Schizosaccharomyces pombe Protein hob1 (hob1)

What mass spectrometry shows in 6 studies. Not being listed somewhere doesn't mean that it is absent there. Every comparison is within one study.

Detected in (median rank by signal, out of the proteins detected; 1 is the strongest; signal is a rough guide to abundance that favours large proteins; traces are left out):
- cultured cells; #560 of 1800 (4 studies, 220 to 910)

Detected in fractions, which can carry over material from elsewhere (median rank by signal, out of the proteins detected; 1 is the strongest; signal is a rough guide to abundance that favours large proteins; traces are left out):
- cultured cells, culture medium; #700 of 2800 (1 study)

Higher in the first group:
- Schizosaccharomyces pombe whole-cell lysates | phosphate-free medium for 8 h vs before starvation | 1.5-fold
- Schizosaccharomyces pombe whole-cell lysates | phosphate-free medium for 12 h vs before starvation | 1.6-fold
- Schizosaccharomyces pombe whole-cell lysates | phosphate-free medium for 24 h vs before starvation | 1.7-fold